# rpt-2 Probable 26S proteasome regulatory subunit 4, Caenorhabditis elegans [O16368]

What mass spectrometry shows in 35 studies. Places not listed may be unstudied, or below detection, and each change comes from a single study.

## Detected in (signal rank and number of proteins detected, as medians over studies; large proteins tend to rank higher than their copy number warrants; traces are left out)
- embryo [#240 of 1900 (1 study)]
- whole animal [#420 of 4700 (4 studies, 330 to 580)]
- gonad [#340 of 2500 (1 study)]
- L4 larva [#460 of 3800 (2 studies, 380 to 540)]
- whole body [#530 of 4900 (10 studies, middle half 340 to 690)]
- gravid adult [#460 of 3400 (1 study)]
- whole organism [#520 of 3800 (7 studies, 420 to 620)]
- dauer larva [#480 of 3100 (1 study)]
- young adult [#500 of 3000 (4 studies, 380 to 710)]
- larva [#600 of 3300 (1 study)]
- intestine [#660 of 2100 (1 study)]
- germline [#420 of 720 (1 study)]
- adult worm [#720 of 2100 (1 study)]
- whole worm [#680 of 1400 (1 study)]

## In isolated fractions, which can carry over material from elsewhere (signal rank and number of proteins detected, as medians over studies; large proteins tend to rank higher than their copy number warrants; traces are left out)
- whole-animal lysate, insoluble fraction [#240 of 2700 (1 study)]
- L4 larva, mitochondria [#460 of 5900 (1 study)]
- whole animal, insoluble fraction [#400 of 3900 (1 study)]
- whole-animal lysate, soluble fraction [#670 of 4000 (1 study)]
- whole animal, polysomes [#610 of 2900 (1 study)]

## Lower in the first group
- soluble fraction of lysate from non-synchronized hsp-17 deletion Caenorhabditis elegans heated at 37 °C | added Sip1 vs no added chaperone | 1.7× (n=4)
- whole adult C. elegans worms | daf-2(e1370) vs wild type, both at day 15 of adulthood | 1.7× (n=4)

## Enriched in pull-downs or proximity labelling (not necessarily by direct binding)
- immunoprecipitates from wild-type Caenorhabditis elegans at day 5 of adulthood | anti-Lys48-linked polyubiquitin IP vs anti-FLAG control IP | 2.7× (n=3)
- TurboID proximity-labelling pull-downs from adult Caenorhabditis elegans | TurboID::NPP-14 pull-down vs TurboID::PIE-1 3'UTR control | 2.4× (n=3)

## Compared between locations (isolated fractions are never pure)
- Caenorhabditis elegans | gonad vs intestine, single-worm tissue | 1.9× higher (n=6)
- Caenorhabditis elegans | gonad vs intestine | 1.9× higher (n=3)